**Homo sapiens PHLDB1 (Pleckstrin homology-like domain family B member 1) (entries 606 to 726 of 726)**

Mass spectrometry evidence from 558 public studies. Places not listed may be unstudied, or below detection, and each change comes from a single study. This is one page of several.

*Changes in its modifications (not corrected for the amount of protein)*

  S430 phosphorylation (Q86UU1): human pluripotent stem cells differentiating into cerebral organoids; 4 days vs 0 min of differentiation: 1.8× higher (n=4)
  S430 phosphorylation (Q86UU1): human pluripotent stem cells differentiating into cerebral organoids; 8 days vs 0 min of differentiation: 1.9× higher (n=4)
  S443 phosphorylation (Q86UU1): human NCI-H358 lung cancer cells; MRTX1257 (24 h) vs DMSO: 1.5× higher (n=4)
  S443 phosphorylation (Q86UU1): human HaCaT cells; 10% serum (10 min) vs untreated: 1.7× lower (n=4)
  S443 phosphorylation (Q86UU1): human retinal pigment epithelial cells; USP7 inhibitor (2 h) vs untreated: 1.3× higher (n=3)
  S443 phosphorylation (Q86UU1): human retinal pigment epithelial cells; USP7 inhibitor (4 h) vs untreated: 1.4× higher (n=2)
  S443 phosphorylation (Q86UU1): human RPE1 epithelial cells; DYRK1B-SFB overexpression (doxycycline, 36 h) vs DYRK1B control line: 2.5× higher (n=2)
  S443 phosphorylation (Q86UU1): human RPE-1 retinal pigment epithelial cells; kinase-dead DYRK1A(K188R)-SFB vs wild-type DYRK1A-SFB overexpression: 1.4× lower (n=4)
  S443 phosphorylation (Q86UU1): differentiated human SGBS adipocytes at day 12; 2 µM rosiglitazone vs solvent control: 2.5× higher (n=4)
  S443 phosphorylation (Q86UU1): differentiated human SGBS adipocytes at day 12 vs human SGBS preadipocytes; differentiated adipocytes (solvent) vs preadipocytes: 5.4× lower (n=4)
  S443 phosphorylation (Q86UU1): human pluripotent stem cells differentiating into cerebral organoids; 8 days vs 0 min of differentiation: 1.4× higher (n=4)
  S453 phosphorylation (Q86UU1): human cardiac myocytes (HCM) in culture; 10% serum (10 min) vs untreated: 3× higher (n=4)
  S453 phosphorylation (Q86UU1): human ML-1 cells; 10% serum (10 min) vs untreated: 3.9× higher (n=4)
  S461 phosphorylation (Q86UU1): human DLD-1 cells; 10% serum (10 min) vs untreated: 2.4× lower (n=4)
  S461 phosphorylation (Q86UU1): human NCI-H358 lung cancer cells; MRTX1257 (24 h) vs DMSO: 1.6× higher (n=4)
  S461 phosphorylation (Q86UU1): human NCI-H358 lung cancer cells; MRTX1257 (72 h) vs DMSO: 1.4× higher (n=4)
  S461 phosphorylation (Q86UU1): human HaCaT cells; 10% serum (10 min) vs untreated: 1.9× lower (n=4)
  S461 phosphorylation (Q86UU1): human HCT116 cells; Salmonella infection (30 min) vs uninfected: 1.8× lower (n=3)
  S461 phosphorylation (Q86UU1): human HCT116 cells; Salmonella infection for 2 h vs 30 min: 1.5× higher (n=3)
  S461 phosphorylation (Q86UU1): differentiated human SGBS adipocytes at day 12; 2 µM rosiglitazone vs solvent control: 4.6× higher (n=4)
  S461 phosphorylation (Q86UU1): differentiated human SGBS adipocytes at day 12 vs human SGBS preadipocytes; differentiated adipocytes (solvent) vs preadipocytes: 5× lower (n=4)
  S465 phosphorylation (Q86UU1): human RPE1 epithelial cells; DYRK1B-SFB overexpression (doxycycline, 36 h) vs DYRK1B control line: 1.3× higher (n=2)
  S470 phosphorylation (Q86UU1): human 5637 bladder cancer cells; hypoxia and glucose deprivation vs normoxia and glucose-replete: 2.4× higher (n=3)
  S470 phosphorylation (Q86UU1): human foreskin fibroblast HFF-1 cells; monkeypox virus infection (12 h) vs mock: 1.5× lower (n=5)
  S470 phosphorylation (Q86UU1): human foreskin fibroblast HFF-1 cells; monkeypox virus infection (24 h) vs mock: 1.6× lower (n=5)
  S470 phosphorylation (Q86UU1): human RPE1 epithelial cells; DYRK1B-SFB overexpression (doxycycline, 36 h) vs DYRK1B control line: 1.9× higher (n=2)
  S470 phosphorylation (Q86UU1): differentiated human SGBS adipocytes at day 12; 2 µM rosiglitazone vs solvent control: quantified only in rosiglitazone (n=4)
  S470 phosphorylation (Q86UU1): differentiated human SGBS adipocytes at day 12 vs human SGBS preadipocytes; differentiated adipocytes (solvent) vs preadipocytes: quantified only in preadipocytes (n=4)
  S470 phosphorylation (Q86UU1): human SW837 colorectal cancer cells; MRTX1257 (24 h) vs DMSO: 1.5× higher (n=4)
  S470 phosphorylation (Q86UU1): human SW837 colorectal cancer cells; MRTX1257 (72 h) vs DMSO: 1.4× higher (n=4)
  S470 phosphorylation (Q86UU1): human T24 bladder cancer cells; hypoxia and glucose deprivation vs normoxia and glucose-replete: 2× higher (n=3)
  S489 phosphorylation (Q86UU1): human NCI-H358 lung cancer cells; MRTX1257 (24 h) vs DMSO: 1.8× higher (n=4)
  S489 phosphorylation (Q86UU1): human NCI-H358 lung cancer cells; MRTX1257 (72 h) vs DMSO: 1.5× higher (n=4)
  S489 phosphorylation (Q86UU1): human HaCaT cells; 10% serum (10 min) vs untreated: 7.1× lower (n=4)
  S489 phosphorylation (Q86UU1): human HEK293 cells; 14H SGK inhibitor vs DMSO, both with IGF1: 2.6× lower (n=3)
  S489 phosphorylation (Q86UU1): human retinal pigment epithelial cells; USP7 inhibitor (2 h) vs untreated: 1.7× higher (n=3)
  S489 phosphorylation (Q86UU1): human retinal pigment epithelial cells; USP7 inhibitor (4 h) vs untreated: 3.1× higher (n=2)
  S489 phosphorylation (Q86UU1): human retinal pigment epithelial cells; okadaic acid vs untreated: 2.4× higher (n=3)
  S489 phosphorylation (Q86UU1): human RPE1 epithelial cells; DYRK1B-SFB overexpression (doxycycline, 36 h) vs DYRK1B control line: 2.6× higher (n=2)
  S489 phosphorylation (Q86UU1): human SW-480 colorectal adenocarcinoma cells; LB-100 (4 µM, 12 h) vs untreated: 2.7× higher (n=4)
  S501 phosphorylation (Q86UU1): human cardiac myocytes (HCM) in culture; 10% serum (10 min) vs untreated: 7.8× lower (n=4)
  S501 phosphorylation (Q86UU1): human retinal pigment epithelial cells; okadaic acid vs untreated: 1.3× higher (n=3)
  S501 phosphorylation (Q86UU1): human RPE-1 retinal pigment epithelial cells; DYRK1A(WT)-SFB overexpression vs parental: 1.8× higher (n=4)
  S501 phosphorylation (Q86UU1): human RPE-1 retinal pigment epithelial cells; kinase-dead DYRK1A(K188R)-SFB vs wild-type DYRK1A-SFB overexpression: 1.5× lower (n=4)
  S506 phosphorylation (Q86UU1): human cardiac myocytes (HCM) in culture; 10% serum (10 min) vs untreated: 59× higher (n=4)
  S506 phosphorylation (Q86UU1): human retinal pigment epithelial cells; okadaic acid vs untreated: 2× higher (n=3)
  S51 phosphorylation (Q86UU1): human cardiac myocytes (HCM) in culture; 10% serum (10 min) vs untreated: 5.8× higher (n=4)
  S51 phosphorylation (Q86UU1): human HepG2 cells; 10% serum (10 min) vs untreated: 44× higher (n=4)
  S51 phosphorylation (Q86UU1): human MIA PaCa-2 cells; 10% serum (10 min) vs untreated: 2.1× higher (n=4)
  S51 phosphorylation (Q86UU1): human ML-1 cells; 10% serum (10 min) vs untreated: 4.1× higher (n=4)
  S518 phosphorylation (Q86UU1): human 59M ovarian cancer cells; CT45 siRNA vs control siRNA, carboplatin: 2.1× higher (n=4)
  S518 phosphorylation (Q86UU1): human OVCAR5 ovarian cancer cells; cisplatin for 24 h vs untreated, V5-CT45 cells: 1.8× higher (n=4)
  S518 phosphorylation (Q86UU1): differentiated human SGBS adipocytes at day 12; 2 µM rosiglitazone vs solvent control: 2× lower (n=4)
  S518 phosphorylation (Q86UU1): differentiated human SGBS adipocytes at day 12 vs human SGBS preadipocytes; differentiated adipocytes (solvent) vs preadipocytes: 2.7× higher (n=4)
  S520 phosphorylation (Q86UU1): human 59M ovarian cancer cells; CT45 siRNA vs control siRNA, carboplatin: 2.1× higher (n=4)
  S520 phosphorylation (Q86UU1): human OVCAR5 ovarian cancer cells; cisplatin for 24 h vs untreated, V5-CT45 cells: 1.8× higher (n=4)
  S520 phosphorylation (Q86UU1): differentiated human SGBS adipocytes at day 12; 2 µM rosiglitazone vs solvent control: 1.9× lower (n=4)
  S520 phosphorylation (Q86UU1): differentiated human SGBS adipocytes at day 12 vs human SGBS preadipocytes; differentiated adipocytes (solvent) vs preadipocytes: 2.5× higher (n=4)
  S526 phosphorylation (Q86UU1): differentiated human SGBS adipocytes at day 12; 2 µM rosiglitazone vs solvent control: 1.8× lower (n=4)
  S526 phosphorylation (Q86UU1): differentiated human SGBS adipocytes at day 12 vs human SGBS preadipocytes; differentiated adipocytes (solvent) vs preadipocytes: 4.1× higher (n=4)
  S539 phosphorylation (Q86UU1): human cardiac myocytes (HCM) in culture; 10% serum (10 min) vs untreated: 79× lower (n=4)
  S539 phosphorylation (Q86UU1): human DLD-1 cells; 10% serum (10 min) vs untreated: 29× lower (n=4)
  S539 phosphorylation (Q86UU1): human ML-1 cells; 10% serum (10 min) vs untreated: 20× lower (n=4)
  S539 phosphorylation (Q86UU1): human RPE-1 retinal pigment epithelial cells; DYRK1A(WT)-SFB overexpression vs parental: 1.4× lower (n=4)
  S539 phosphorylation (Q86UU1): human RPE-1 retinal pigment epithelial cells; kinase-dead DYRK1A(K188R)-SFB vs wild-type DYRK1A-SFB overexpression: 1.4× higher (n=4)
  S543 phosphorylation (Q86UU1): human HCT116 cells; Salmonella infection (30 min) vs uninfected: 2.3× higher (n=3)
  S543 phosphorylation (Q86UU1): human ML-1 cells; 10% serum (10 min) vs untreated: 2.5× higher (n=4)
  S551 phosphorylation (Q86UU1): human cardiac myocytes (HCM) in culture; 10% serum (10 min) vs untreated: 4.6× lower (n=4)
  S551 phosphorylation (Q86UU1): human DLD-1 cells; 10% serum (10 min) vs untreated: 46× lower (n=4)
  S551 phosphorylation (Q86UU1): human foreskin fibroblast HFF-1 cells; monkeypox virus infection (12 h) vs mock: quantified only in mock 12 h (n=5)
  S555 phosphorylation (Q86UU1): human DLD-1 cells; 10% serum (10 min) vs untreated: 8.7× lower (n=4)
  S555 phosphorylation (Q86UU1): human foreskin fibroblast HFF-1 cells; monkeypox virus infection (12 h) vs mock: quantified only in mock 12 h (n=5)
  S563 phosphorylation (Q86UU1): human NCI-H358 lung cancer cells; MRTX1257 (24 h) vs DMSO: 1.5× higher (n=4)
  S563 phosphorylation (Q86UU1): human hepatocellular carcinoma cells, phosphopeptide-enriched; glucagon vs vehicle: 2.1× higher (n=4)
  S563 phosphorylation (Q86UU1): human MCF7 breast cancer cells; tamoxifen-resistant (TAMR) vs parental, both serum-starved and unstimulated: 14× lower (n=3)
  S563 phosphorylation (Q86UU1): human PANC-1 pancreatic carcinoma cells; vvDD-IL2 vaccinia virus infection vs mock: 1.5× lower (n=4)
  S563 phosphorylation (Q86UU1): differentiated human SGBS adipocytes at day 12 vs human SGBS preadipocytes; differentiated adipocytes (solvent) vs preadipocytes: 1.7× higher (n=4)
  S563 phosphorylation (Q86UU1): human pluripotent stem cells differentiating into cerebral organoids; 4 days vs 0 min of differentiation: 1.5× higher (n=4)
  S563 phosphorylation (Q86UU1): human pluripotent stem cells differentiating into cerebral organoids; 8 days vs 0 min of differentiation: 2× higher (n=4)
  S578 phosphorylation (Q86UU1): human 59M ovarian cancer cells; CT45 siRNA vs control siRNA, carboplatin: 1.6× higher (n=4)
  S578 phosphorylation (Q86UU1): human cardiac myocytes (HCM) in culture; 10% serum (10 min) vs untreated: 2.3× higher (n=4)
  S578 phosphorylation (Q86UU1): human DLD-1 cells; 10% serum (10 min) vs untreated: 3.4× higher (n=4)
  S578 phosphorylation (Q86UU1): human HCT116 cells; Salmonella infection (30 min) vs uninfected: 1.8× lower (n=3)
  S578 phosphorylation (Q86UU1): human ML-1 cells; 10% serum (10 min) vs untreated: 4.2× higher (n=4)
  S578 phosphorylation (Q86UU1): human OVCAR5 ovarian cancer cells; cisplatin for 24 h vs untreated, V5 control cells: 2.6× higher (n=4)
  S578 phosphorylation (Q86UU1): human OVCAR5 ovarian cancer cells; cisplatin for 24 h vs untreated, V5-CT45 cells: 3.9× higher (n=4)
  S578 phosphorylation (Q86UU1): differentiated human SGBS adipocytes at day 12 vs human SGBS preadipocytes; differentiated adipocytes (solvent) vs preadipocytes: 2.4× higher (n=4)
  S578 phosphorylation (Q86UU1): human U251 glioblastoma cells; 10 µM L41 (72 h) vs untreated: 1.5× lower (n=4)
  S583 phosphorylation (Q86UU1): human NCI-H358 lung cancer cells; MRTX1257 (24 h) vs DMSO: 1.4× higher (n=4)
  S583 phosphorylation (Q86UU1): human OVCAR5 ovarian cancer cells; cisplatin for 24 h vs untreated, V5 control cells: 2.8× higher (n=4)
  S583 phosphorylation (Q86UU1): human OVCAR5 ovarian cancer cells; cisplatin for 24 h vs untreated, V5-CT45 cells: 4.7× higher (n=4)
  S583 phosphorylation (Q86UU1): human RPE-1 retinal pigment epithelial cells; DYRK1A(WT)-SFB overexpression vs parental: 2.4× higher (n=4)
  S583 phosphorylation (Q86UU1): human RPE-1 retinal pigment epithelial cells; kinase-dead DYRK1A(K188R)-SFB vs wild-type DYRK1A-SFB overexpression: 2.3× lower (n=4)
  S583 phosphorylation (Q86UU1): differentiated human SGBS adipocytes at day 12 vs human SGBS preadipocytes; differentiated adipocytes (solvent) vs preadipocytes: 2.6× higher (n=4)
  S638 phosphorylation (Q86UU1): human cardiac myocytes (HCM) in culture; 10% serum (10 min) vs untreated: 3.7× higher (n=4)
  S638 phosphorylation (Q86UU1): human retinal pigment epithelial cells; USP7 inhibitor (4 h) vs untreated: 1.3× higher (n=2)
  S638 phosphorylation (Q86UU1): human retinal pigment epithelial cells; okadaic acid vs untreated: 8.3× higher (n=3)
  S664 phosphorylation (Q86UU1): human HaCaT cells; 10% serum (10 min) vs untreated: 41× higher (n=4)
  S678 phosphorylation (Q86UU1): human BT-474 cells; 10% serum (10 min) vs untreated: 4× lower (n=4)
  S678 phosphorylation (Q86UU1): human DLD-1 cells; 10% serum (10 min) vs untreated: 2× lower (n=4)
  S678 phosphorylation (Q86UU1): human JMSU1 bladder cancer cells; erdafitinib-resistant vs parental: 3.6× lower (n=3)
  S971 phosphorylation (Q86UU1): human coronary artery endothelial cells in culture; VEGFA (5 min) vs untreated: 2.7× lower (n=4)
  S971 phosphorylation (Q86UU1): human coronary artery endothelial cells in culture; VEGFA (15 min) vs untreated: 2.1× lower (n=4)
  S971 phosphorylation (Q86UU1): human NCI-H358 lung cancer cells; MRTX1257 (24 h) vs DMSO: 1.4× higher (n=4)
  S971 phosphorylation (Q86UU1): human pluripotent stem cells differentiating into cerebral organoids; 4 days vs 0 min of differentiation: 1.5× lower (n=4)
  S971 phosphorylation (Q86UU1): human SW-480 colorectal adenocarcinoma cells; LB-100 (4 µM, 12 h) vs untreated: 2× higher (n=4)
  T1223 phosphorylation (Q86UU1): human cardiac myocytes (HCM) in culture; 10% serum (10 min) vs untreated: 5.1× higher (n=4)
  T477 phosphorylation (Q86UU1): human PANC-1 pancreatic carcinoma cells; vvDD-IL2 vaccinia virus infection vs mock: 1.5× lower (n=4)
  T516 phosphorylation (Q86UU1): human 59M ovarian cancer cells; CT45 siRNA vs control siRNA, untreated: 3.9× higher (n=4)
  T516 phosphorylation (Q86UU1): human cardiac myocytes (HCM) in culture; 10% serum (10 min) vs untreated: 20× lower (n=4)
  T516 phosphorylation (Q86UU1): human DLD-1 cells; 10% serum (10 min) vs untreated: 2.6× lower (n=4)
  T516 phosphorylation (Q86UU1): human ML-1 cells; 10% serum (10 min) vs untreated: 6.9× lower (n=4)
  T516 phosphorylation (Q86UU1): differentiated human SGBS adipocytes at day 12; 2 µM rosiglitazone vs solvent control: 1.8× lower (n=4)
  T516 phosphorylation (Q86UU1): differentiated human SGBS adipocytes at day 12 vs human SGBS preadipocytes; differentiated adipocytes (solvent) vs preadipocytes: 4.6× higher (n=4)
  T516 phosphorylation (Q86UU1): human SH-SY5Y neuroblastoma cells, serum-starved for 4 h; IGF-1 (10 nM, 15 min) vs unstimulated: 2.4× lower (n=6)
  T516 phosphorylation (Q86UU1): human SH-SY5Y neuroblastoma cells, serum-starved for 4 h; 1Ins analog (10 nM, 15 min) vs unstimulated: 2.3× lower (n=6)
  T522 phosphorylation (Q86UU1): differentiated human SGBS adipocytes at day 12; 2 µM rosiglitazone vs solvent control: 1.9× lower (n=4)
  T522 phosphorylation (Q86UU1): differentiated human SGBS adipocytes at day 12 vs human SGBS preadipocytes; differentiated adipocytes (solvent) vs preadipocytes: 2.7× higher (n=4)
  T580 phosphorylation (Q86UU1): human RPE1 epithelial cells; DYRK1B-SFB overexpression (doxycycline, 36 h) vs DYRK1B control line: 2.2× higher (n=2)
  Y156 phosphorylation (Q86UU1): human cardiac myocytes (HCM) in culture; 10% serum (10 min) vs untreated: 3.6× higher (n=4)
  Y542 phosphorylation (Q86UU1): human ML-1 cells; 10% serum (10 min) vs untreated: 8.1× lower (n=4)